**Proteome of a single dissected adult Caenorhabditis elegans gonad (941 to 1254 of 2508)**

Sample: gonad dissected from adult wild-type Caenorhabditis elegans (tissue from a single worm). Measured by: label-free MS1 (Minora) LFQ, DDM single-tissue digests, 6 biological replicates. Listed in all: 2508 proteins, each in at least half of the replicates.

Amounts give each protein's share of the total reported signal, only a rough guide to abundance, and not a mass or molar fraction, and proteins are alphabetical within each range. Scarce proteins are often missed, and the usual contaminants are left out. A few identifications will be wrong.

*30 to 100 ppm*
• WD repeat-containing protein 55 (3E324) [G5EEZ4]
• Endoplasmic reticulum transmembrane protein (4D656) [G5EBI0]
• DUF5110 domain-containing protein (aagr-3) [Q20239]
• AATF homolog (aatf-1) [Q9GUM5]
• Fatty Acid CoA Synthetase family (acs-1) [Q9UAV8]
• Fatty Acid CoA Synthetase family (acs-14) [Q19339]
• Alkyldihydroxyacetonephosphate synthase (ads-1) [O45218]
• Multifunctional fusion protein (alh-6) [G5EC31]
• Probable very-long-chain enoyl-CoA reductase art-1 (art-1) [Q9N5Y2]
• Actin-related protein 2 (arx-2) [P53489]
• Probable actin-related protein 2/3 complex subunit 2 (arx-4) [Q8WTM6]
• ATPase asna-1 (asna-1) [P30632]
• Bifunctional purine biosynthesis protein ATIC (atic-1) [Q95QQ4]
• GB1/RHD3-type G domain-containing protein (atln-1) [Q9BMU4]
• Probable uridine-cytidine kinase (B0001.4) [Q17413]
• HMG box domain-containing protein (B0238.11) [O16487]
• Probable 3-hydroxyacyl-CoA dehydrogenase B0272.3 (B0272.3) [P41938]
• U3 small nucleolar RNA-associated protein 18 homolog (B0280.9) [P42000]
• BAG family molecular chaperone regulator 1 (bag-1) [O44739]
• 2-oxoisovalerate dehydrogenase subunit alpha, mitochondrial (bckd-1A) [O45924]
• Transket_pyr domain-containing protein (bckd-1b) [Q93619]
• Mitotic checkpoint protein bub-3 (bub-3) [Q9XWH0]
• SRF-dependent transcription regulation-associated protein (C03H5.3) [O16657]
• Complex III subunit 9 (C14B9.10) [Q8MNV8]
• Protein MAK16 homolog (C16A3.6) [Q18035]
• Probable histone deacetylase complex subunit SAP18 (C16C10.4) [Q09250]
• NADH dehydrogenase [ubiquinone] 1 beta subcomplex subunit 5, mitochondrial (C25H3.9) [H2KYV1]
• MYG1 protein C27H6.8 (C27H6.8) [O17606]
• CHK domain-containing protein (C29F7.2) [O17621]
• Thioredoxin domain-containing protein (C32D5.8) [Q65ZJ7]
• Uracil phosphoribosyltransferase homolog (C47B2.2) [Q9U3L5]
• Chitin-binding domain protein cbd-1 (cbd-1) [O45599]
• PAT complex subunit CCDC47 (ccdc-47) [Q23382]
• Probable holocytochrome-c-type synthase (cchl-1) [P53703]
• Cell Division Cycle related (cdc-5l) [G5EFC4]
• CCHC-type domain-containing protein (CELE_F07E5.5) [P91223]
• Transmembrane protein (CELE_F13D12.5) [Q19393]
• Oxidored_FMN domain-containing protein (CELE_F17A9.4) [O16214]
• Serum response factor-binding protein 1 (CELE_F18C12.3) [G5EFM7]
• Uridine kinase (CELE_F19B6.1) [H2L2A8]
• Mitochondrial import inner membrane translocase subunit Tim21 (CELE_F32A11.1) [O62198]
• TPR_REGION domain-containing protein (CELE_F33H2.6) [O62216]
• Acyl carrier protein (CELE_F37C12.3) [Q20122]
• NADAR domain-containing protein (CELE_F40F8.11) [Q0G828]
• NADH dehydrogenase [ubiquinone] 1 beta subcomplex subunit 11, mitochondrial (CELE_F42G8.10) [O44509]
• AAA domain-containing protein (CELE_F45D11.14) [Q9N5T2]
• AMPK1_CBM domain-containing protein (CELE_F46H5.7) [H2L049]
• Protein KRI1 homolog (CELE_F54C9.9) [Q20760]
• Disease resistance R13L4/SHOC-2-like LRR domain-containing protein (CELE_F56A8.3) [Q95ZS5]
• Mitochondrial import inner membrane translocase subunit Tim21 (CELE_F56B3.11) [Q9TXR7]
• ZM domain-containing protein (CELE_F56C9.6) [H2KY89]
• AAA domain-containing protein (CELE_F56F11.4) [Q8MXF1]
• NUC153 domain-containing protein (CELE_F58B3.4) [Q20969]
• Ubiquitin carboxyl-terminal hydrolase (CELE_H34C03.2) [V6CJY2]
• Ribonuclease P protein subunit p30 (CELE_H35B03.2) [V6CJB4]
• WD_REPEATS_REGION domain-containing protein (CELE_JC8.2) [Q9NAQ2]
• formate--tetrahydrofolate ligase (CELE_K07E3.4) [Q21284]
• DUF4440 domain-containing protein (CELE_T02D1.8) [G5ECA7]
• 1,4-alpha-glucan branching enzyme (CELE_T04A8.7) [Q22137]
• Ubiquitin carboxyl-terminal hydrolase 47 (CELE_T05H10.1) [Q22240]
• Mitochondrial ornithine transporter 1 (CELE_T10F2.2) [Q10050]
• Uncharacterized protein (CELE_T21B10.4) [Q22625]
• G-patch domain-containing protein (CELE_T23G7.3) [Q22705]
• 60S ribosomal export protein NMD3 (CELE_T25G3.3) [Q22792]
• Cytochrome b-c1 complex subunit 6 (CELE_T27E9.2) [O45864]
• Uncharacterized protein (CELE_W04C9.4) [Q9TZE4]
• Sigma non-opioid intracellular receptor 1 (CELE_W08F4.3) [O02109]
• DUF4440 domain-containing protein (CELE_Y105C5B.5) [Q9U315]
• ATP synthase mitochondrial F1 complex assembly factor 2 (CELE_Y116A8C.27) [Q9U2U3]
• Armadillo-type protein (CELE_Y38E10A.22) [H2KMK6]
• S-formylglutathione hydrolase (CELE_Y48G10A.1) [G5EF86]
• Fcf2 domain-containing protein (CELE_Y49F6B.2) [Q9N4U1]
• PAW domain-containing protein (CELE_Y50D4B.4) [A0A0K3ASH9]
• C3H1-type domain-containing protein (CELE_Y53G8AR.9) [Q9N3F7]
• CAF1C_H4-bd domain-containing protein (CELE_Y54H5A.1) [Q9N393]
• HMG box domain-containing protein (CELE_Y73E7A.1) [Q9GUM1]
• Ulp1 protease family, C-terminal catalytic domain containing protein (CELE_Y94H6A.10) [Q75MI6]
• DDB1- and CUL4-associated factor 13 (CELE_ZK430.7) [Q23494]
• Cleavage and polyadenylation specificity factor subunit 5 (cfim-1) [Q93716]
• CRAL/TRIO and GOLD domain suppressor of activated Ras (cgr-1) [Q22824]
• MICOS complex subunit MIC19 (chch-3) [Q21551]
• CDGSH Iron Sulfur Domain protein homolog (cisd-3.2) [Q9BKQ9]
• Endostatin domain-containing protein (cle-1) [G5EGA4]
• Clathrin light chain (clic-1) [P90961]
• Calmodulin (cmd-1) [O16305]
• Probable coatomer subunit delta (copd-1) [Q09236]
• Coatomer subunit epsilon (cope-1) [O62246]
• COX6C domain-containing protein (cox-6c) [O76367]
• RRM domain-containing protein (cpf-2) [O45577]
• Chondroitin proteoglycan 1 (cpg-1) [Q17802]
• Cathepsin B-like cysteine proteinase 5 (cpr-5) [P43509]
• Cathepsin B-like cysteine proteinase 6 (cpr-6) [P43510]
• Cathepsin Z-1 (cpz-1) [G5EGP8]
• Cytochrome c oxidase subunit 1 (ctc-1) [P24893]
• Putative cystathionine gamma-lyase 2 (cth-2) [P55216]
• Catalase-2 (ctl-1) [O61235]
• Copper chaperone (cuc-1) [G5EE41]
• Cytokinesis defective protein 7 (cyk-7) [P34325]
• Peptidyl-prolyl cis-trans isomerase E (cyn-13) [Q9U2S6]
• Cysteine synthase 3 (cysl-3) [O01592]
• Centromere/kinetochore protein zw10 homolog (czw-1) [Q19642]
• N-alpha-acetyltransferase daf-31 (daf-31) [O61219]
• Mammalian cell Death Associated Protein related (dap-3) [G5EFC8]
• DAZ protein 1 (daz-1) [Q20870]
• P-granule-associated protein deps-1 (deps-1) [Q9N303]
• FAD-binding PCMH-type domain-containing protein (dhgd-1) [G5EE46]
• DeHydrogenases, Short chain (dhs-11) [A0A163UT65]
• DeHydrogenases, Short chain (dhs-24) [Q9U1Y6]
• Probable exosome complex exonuclease RRP44 (dis-3) [Q17632]
• Glutathione-independent glyoxalase DJR-1.1 (djr-1.1) [P90994]
• Probable dynactin subunit 2 (dnc-2) [Q09248]
• J domain-containing protein (dnj-29) [Q9U1V9]
• Thioredoxin domain-containing protein (dpy-11) [G5EC91]
• Dosage compensation protein dpy-30 (dpy-30) [Q10661]
• Microsomal triglyceride transfer protein homolog (dsc-4) [G5ECG7]
• SUI1 domain-containing protein (eif-1) [Q967F1]
• ELongin B (elb-1) [G5ECR7]
• Long chain fatty acid elongase 1 (elo-1) [G5EEE5]
• Elongator complex protein 1 (elpc-1) [Q9N595]
• Suppressor of Ty 6 homolog (emb-5) [P34703]
• ER membrane protein complex subunit 2 (emc-2) [O76630]
• Emerin homolog 1 (emr-1) [O01971]
• Equilibrative Nucleoside Transporter (ent-1) [G5EDJ3]
• RNase_PH domain-containing protein (exos-7) [G5EDS8]
• Exosome complex component RRP45 (exos-9) [Q20128]
• Uncharacterized protein F08B12.4 (F08B12.4) [Q19191]
• GILT-like protein F37H8.5 (F37H8.5) [O17861]
• Adenylate kinase isoenzyme 1 (F38B2.4) [Q20140]
• Brix domain-containing protein F44G4.1 (F44G4.1) [P54073]
• Mitochondrial import inner membrane translocase subunit tim-16 (F45G2.8) [O62250]
• Probable phosphomannomutase (F52B11.2) [Q9XUE6]
• RRP15-like protein (F53E10.6) [P91318]
• FAM161 homolog famh-136 (famh-136) [P30629]
• Omega-3 fatty acid desaturase fat-1 (fat-1) [Q9NEQ0]
• glutamine--fructose-6-phosphate transaminase (isomerizing) (gfat-1) [Q19130]
• Elongation factor G, mitochondrial (gfm-1) [Q9XV52]
• Glycine cleavage system P protein (gldc-1) [Q21962]
• Glutaredoxin-1 (glrx-10) [Q9N456]
• Glutaredoxin 3 (glrx-3) [H2KZJ5]
• Glycogen synthase kinase-3 (gsk-3) [Q9U2Q9]
• Probable glutathione S-transferase gst-36 (gst-36) [Q09607]
• Probable maleylacetoacetate isomerase (gst-42) [Q18938]
• Glycogen [starch] synthase (gsy-1) [Q9U2D9]
• Host cell factor homolog hcf-1 (hcf-1) [G5EC23]
• Homogentisate 1,2-dioxygenase (hgo-1) [Q9Y041]
• Structural maintenance of chromosomes protein 1 (him-1) [O01789]
• Histidine triad nucleotide-binding protein 1 (hint-1) [P53795]
• FACT complex subunit ssrp1-B (hmg-3) [O01683]
• NADH-cytochrome b5 reductase (hpo-19) [O16521]
• Hypersensitive to pore-forming toxin protein 40 (hpo-40) [Q23647]
• RRM domain-containing protein (hrpf-2) [Q8MXR2]
• Heat shock protein Hsp-12.2 (hsp-12.2) [P34328]
• HORMA domain-containing protein (htp-3) [O01820]
• Bifunctional glyoxylate cycle protein (icl-1) [Q10663]
• lysozyme (ilys-5) [Q19698]
• Importin N-terminal domain-containing protein (imb-1) [Q9BIB8]
• inositol-3-phosphate synthase (inos-1) [G5ED01]
• Protein isy-1 (isy-1) [Q20716]
• JmjC domain-containing histone demethylation protein 1 (jhdm-1) [Q95Q98]
• Uncharacterized protein K12H4.5 (K12H4.5) [P34526]
• Casein kinase II subunit beta (kin-10) [P28548]
• Kynureninase (kynu-1) [Q18026]
• Fatty acid-binding protein homolog 3 (lbp-3) [Q20222]
• Fatty acid-binding protein homolog 5 (lbp-5) [O01814]
• Serine/threonine-protein phosphatase 2A catalytic subunit (let-92) [G5EGK8]
• LETM1 (Leucine zipper, EF-hand, TransMembrane mitochondrial protein) homolog (letm-1) [Q9XVM0]
• Protein lin-41 (lin-41) [Q9U489]
• U6 snRNA-associated Sm-like protein LSm8 (lsm-8) [Q95XD4]
• DNA replication licensing factor mcm-4 (mcm-4) [Q95XQ8]
• DNA replication licensing factor mcm-5 (mcm-5) [Q21902]
• DNA replication licensing factor MCM7 (mcm-7) [O16297]
• Malic enzyme (men-1) [Q9U296]
• Succinate dehydrogenase cytochrome b560 subunit, mitochondrial (mev-1) [P41956]
• Mitotic chromosome and X-chromosome-associated protein mix-1 (mix-1) [Q09591]
• Myosin regulatory light chain 1 (mlc-1) [P19625]
• MICOS complex subunit MIC27 (moma-1) [Q21154]
• Putative thiosulfate sulfurtransferase mpst-1 (mpst-1) [O17730]
• MercaptoPyruvate SulfurTransferase homolog (mpst-3) [H9G340]
• Mortality factor related protein 1 (mrg-1) [A7DTF0]
• 39S ribosomal protein L15, mitochondrial (mrpl-15) [Q9BPN6]
• 39S ribosomal protein L16, mitochondrial (mrpl-16) [Q22140]
• Large ribosomal subunit protein bL19m (mrpl-19) [Q95Y83]
• Large ribosomal subunit protein uL24m (mrpl-24) [P91353]
• 39S ribosomal protein L28, mitochondrial (mrpl-28) [O76606]
• Mitochondrial Ribosomal Protein, Large (mrpl-37) [O18199]
• Large ribosomal subunit protein mL41 (mrpl-41) [P90993]
• Large ribosomal subunit protein mL45 (mrpl-45) [Q95Y71]
• 39S ribosomal protein L9, mitochondrial (mrpl-9) [Q95X39]
• Small ribosomal subunit protein uS10m (mrps-10) [Q9XWV5]
• Small ribosomal subunit protein bS16m (mrps-16) [Q10129]
• Small ribosomal subunit protein uS17m (mrps-17) [Q11189]
• Large ribosomal subunit protein uL3m (mrps-18C) [P49404]
• Small ribosomal subunit protein mS23 (mrps-23) [P34748]
• Small ribosomal subunit protein mS25 (mrps-25) [Q9N361]
• Mitochondrial Ribosomal Protein, Small (mrps-26) [Q95QS3]
• Mitochondrial Ribosomal Protein, Small (mrps-28) [Q9XWP0]
• Mitochondrial Ribosomal Protein, Small (mrps-34) [Q21601]
• MRP-S28 domain-containing protein (mrps-35) [Q9NEI6]
• Small ribosomal subunit protein uS5m (mrps-5) [Q93425]
• Mitochondrial Ribosomal Protein, Small (mrps-6) [O61791]
• Small ribosomal subunit protein uS7m (mrps-7) [Q95Q11]
• Small ribosomal subunit protein uS9m (mrps-9) [P34388]
• Nuclear cap-binding protein subunit 1 (ncbp-1) [O01763]
• NADH dehydrogenase [ubiquinone] 1 beta subcomplex subunit 7 (ndub-7) [P90789]
• NADH dehydrogenase [ubiquinone] iron-sulfur protein 5 (nduf-5) [Q9N3D9]
• Non-muscle MYosin (nmy-1) [Q20641]
• NONO (Conserved nuclear protein, aka PSF) homolog (nono-1) [B3GWA1]
• Nanos-type domain-containing protein (nos-3) [A0A7R9XMZ3]
• Nucleoporin NUP35 (npp-19) [Q09601]
• Protein SEC13 homolog (npp-20) [Q9N4A7]
• Nuclear Pore complex Protein (npp-23) [Q17872]
• Nuclear pore complex protein 5 (npp-5) [Q19131]
• Nicalin (nra-2) [A5JYX8]
• NOT2_3_5 domain-containing protein (ntl-3) [G5EFX8]
• CCR4-NOT transcription complex subunit 9 (ntl-9) [Q18224]
• NADH Ubiquinone Oxidoreductase (nuo-3) [O18236]
• NADH dehydrogenase [ubiquinone] 1 beta subcomplex subunit 4 (nuo-6) [Q23098]
• Uncharacterized protein (oxy-5) [A7DT45]
• Phenylalanine-4-hydroxylase (pah-1) [P90925]
• Prefoldin subunit 2 (pfd-2) [Q9N5M2]
• Probable prefoldin subunit 6 (pfd-6) [P52554]
• ATP-dependent 6-phosphofructokinase 1 (pfk-1.1) [Q9TZL8]
• 6PF2K domain-containing protein (pfkb-1.1) [Q9N590]
• Profilin-3 (pfn-3) [Q21193]
• Peptidyl-prolyl cis-trans isomerase (pinn-1) [Q9N492]
• Serine/threonine-protein kinase plk-1 (plk-1) [P34331]
• Serine/threonine-protein kinase plk-2 (plk-2) [Q9N2L7]
• Pinin_SDK_memA domain-containing protein (pnn-1) [Q95ZQ5]
• RNA-binding protein pno-1 (pno-1) [O18216]
• Protein phosphatase ppm-1.A (ppm-1.A) [Q19775]
• Protein phosphatase ppm-1.G (ppm-1.G) [P49595]
• Probable protein phosphatase 2C T23F11.1 (ppm-2) [P49596]
• WD_REPEATS_REGION domain-containing protein (prp-17) [O44729]
• PUM-HD domain-containing protein (puf-3) [Q9U2G4]
• Quinoid DihydroPteridine Reductase (qdpr-1) [Q9XVJ3]
• Ras-related protein rab-6.1 (rab-6.1) [P34213]
• mRNA export factor rae-1 (rae-1) [Q93454]
• RAs-related GTP-binding protein A (raga-1) [Q22743]
• Pre-mRNA-splicing factor RBM22 (rbm-22) [Q22412]
• RNA Binding Motif protein homolog (rbm-28) [O62325]
• DEAD-box ATP-dependent RNA helicase rde-12 (rde-12) [P90897]
• Matrin-type domain-containing protein (repo-1) [Q19335]
• EGF-like domain-containing protein (rme-2) [O44191]
• RNP (RRM RNA binding domain) containing (rnp-3) [Q21323]
• RRM domain-containing protein (rnp-5) [Q21155]
• Kinetochore-associated protein rod-1 (rod-1) [Q20849]
• RPA_C domain-containing protein (rpa-2) [Q95Y97]
• Probable DNA-directed RNA polymerases I and III subunit RPAC2 (rpac-19) [P34476]
• DNA-directed RNA polymerases I, II, and III subunit RPABC5 (rpb-10) [Q9GR61]
• Probable DNA-directed RNA polymerases I, II, and III subunit RPABC2 (rpb-6) [Q17684]
• DNA-directed RNA polymerase subunit beta (rpc-2) [Q27492]
• Probable-ribose 5-phosphate isomerase (rpia-1) [P41994]
• 26S proteasome non-ATPase regulatory subunit 4 (rpn-10) [O61742]
• Probable ribosome biogenesis protein RLP24 (rsl-24D1) [Q17606]
• Probable splicing factor, arginine/serine-rich 1 (rsp-1) [Q23121]
• Probable splicing factor, arginine/serine-rich 6 (rsp-6) [Q18409]
• RRM domain-containing protein (rsp-8) [Q9XTZ2]
• Suppressor of aph-1 (sao-1) [C6KRN1]
• Splicing factor 3B subunit 4 (sap-49) [Q09442]
• Small COPII coat GTPase SAR1 (sar-1) [Q23445]
• Ribosome maturation protein SBDS (sbds-1) [Q23202]
• Cohesin subunit scc-3 (scc-3) [Q19555]
• SCO (Yeast Suppressor of Cytochrome Oxidase deficiency) homolog (sco-1) [Q17557]
• Protein transport protein SEC23 (sec-23) [Q9U2Z1]
• Protein transport protein Sec61 subunit gamma (sec-61.G) [Q19967]
• Signal peptidase complex subunit 2 (spcs-2) [Q9XWW1]
• Signal peptidase complex subunit 3 (spcs-3) [P34525]
• Putative methyltransferase spot-1 (spot-1) [Q10950]
• Succinate--CoA ligase [ADP/GDP-forming] subunit alpha, mitochondrial (sucl-1) [P53596]
• SYF pre-mRNA splicing factor homolog (syf-1) [P91175]
• Synaptonemal complex protein SYP-1 (syp-1) [G5EGS8]
• Biogenesis of lysosome-related organelles complex 1 subunit 1 (syp-2) [O76388]
• Synaptonemal complex protein 4 (syp-4) [Q9N5K3]
• Glucosamine-6-phosphate deaminase (T03F6.3) [Q9XVJ2]
• Protein LTV1 homolog (T23D8.3) [O02327]
• Putative transcription elongation factor S-II (T24H10.1) [P52652]
• Putative ATP-dependent RNA helicase T26G10.1 (T26G10.1) [P34580]
• Uncharacterized protein T28D9.1 (T28D9.1) [Q10020]
• Major sperm protein (tag-267) [Q23205]
• Tubulin alpha chain (tba-1) [H2L2E8]
• Tubulin gamma chain (tbg-1) [P34475]
• Protein tfg-1 (tfg-1) [Q9U1W1]
• Translocase, Inner Mitochondrial Membrane (timm-23) [Q9XVQ2]
• GOLD domain-containing protein (tmed-10) [Q20546]
• GOLD domain-containing protein (tmed-4) [Q9U1Z4]
• Mitochondrial import receptor subunit tomm-70 (tomm-70) [Q02335]
• DNA topoisomerase 1 (top-1) [O17966]
• Translocon-associated protein subunit gamma (trap-3) [Q95XS1]
• Elongation factor Ts, mitochondrial (tsfm-1) [Q20819]
• Inositol monophosphatase ttx-7 (ttx-7) [Q19420]
• Thioredoxin domain-containing protein 17 (txdc-17) [Q9BL27]
• E2 ubiquitin-conjugating enzyme (ubc-20) [Q9TZ69]
• SUMO-conjugating enzyme UBC9 (ubc-9) [Q95017]
• Ubiquinol-Cytochrome c oxidoReductase complex (ucr-11) [Q8MXI1]
• Ubiquitin-conjugating enzyme E2 variant 1 (uev-1) [O45495]
• UDP-glucuronosyltransferase (ugt-22) [Q9U3Q6]
• Ras-related protein Rab-2 (unc-108) [A0A2C9C2Y0]
• Protein unc-87 (unc-87) [P37806]
• Probable V-type proton ATPase subunit H 2 (vha-15) [Q22494]
• Major sperm protein (vpr-1) [O44782]
• tRNA (guanine-N(7)-)-methyltransferase non-catalytic subunit (wdr-4) [Q23232]
• xanthine dehydrogenase (xdh-1) [O17892]
• Density-regulated protein homolog (Y47D3A.21) [Q9NAH4]
• Putative 6-phosphogluconolactonase (Y57G11C.3) [O18229]
• Threonylcarbamoyladenosine tRNA methylthiotransferase (Y92H12BL.1) [Q8MXQ7]
• Receptor expression-enhancing protein (yop-1) [Q9N4G8]
• Ig-like domain-containing protein (zig-11) [Q9BPN5]
• Ig-like domain-containing protein (zig-12) [Q21465]
• Probable RNA 3'-terminal phosphate cyclase-like protein (ZK1127.5) [Q23400]
• Probable adenylate kinase isoenzyme ZK673.2 (ZK673.2) [Q09629]
• Probable dolichyl-diphosphooligosaccharide--protein glycosyltransferase subunit 3 (ZK686.3) [P34669]
• Zinc finger protein 593 homolog (znf-593) [Q9U239]
• C2H2-type domain-containing protein (znf-622) [Q18037]
• Zinc finger protein ztf-7 (ztf-7) [Q20448]